**Mitochondrial ribosomal protein L40 (mRpL40) in Drosophila melanogaster**

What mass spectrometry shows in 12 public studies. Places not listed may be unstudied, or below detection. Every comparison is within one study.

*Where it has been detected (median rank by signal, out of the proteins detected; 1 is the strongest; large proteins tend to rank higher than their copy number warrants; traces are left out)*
* flight muscle	#620 of 2200 (1 study)
* testis	#2200 of 5700 (1 study)
* whole body	#2400 of 4900 (2 studies, 1500 to 3200)
* prepupa	#2900 of 6900 (1 study)
* larva	#2500 of 5100 (2 studies, 2000 to 3100)

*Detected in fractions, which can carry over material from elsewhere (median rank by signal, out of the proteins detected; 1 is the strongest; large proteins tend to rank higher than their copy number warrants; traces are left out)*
* L2-4 cells, membranes	#880 of 3900 (1 study)
* L2-4 cells, chromatin	#900 of 3400 (1 study)

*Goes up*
* whole third instar Drosophila melanogaster larvae; heterozygous dilp1 mutation vs mtDNA mutator alone: 1.5x (n=4)

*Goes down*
* dissected guts of adult female Drosophila melanogaster; P. entomophila infection (16 h) vs uninfected: 1.5x (n=5)
* whole third instar Drosophila melanogaster larvae; POLγ exonuclease-deficient mtDNA mutator vs tamas wild-type control: 1.8x (n=4)
* Drosophila S2R+ cells; Fl(2)d knockdown vs lacZ control knockdown: 1.7x (n=4)

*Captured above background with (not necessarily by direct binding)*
* oligo-dT polyA+ RNA pull-downs from Drosophila S2 cells; formaldehyde crosslinked vs non-crosslinked: 25x (n=3)
* nucleic acid affinity pull-downs from lysates of whole Drosophila melanogaster flies; double-stranded ISD vs single-stranded ISD DNA: quantified only in dsISD DNA (n=3)

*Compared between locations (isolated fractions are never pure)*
* Drosophila melanogaster; jump muscle vs flight muscle: 2.2x lower (n=2)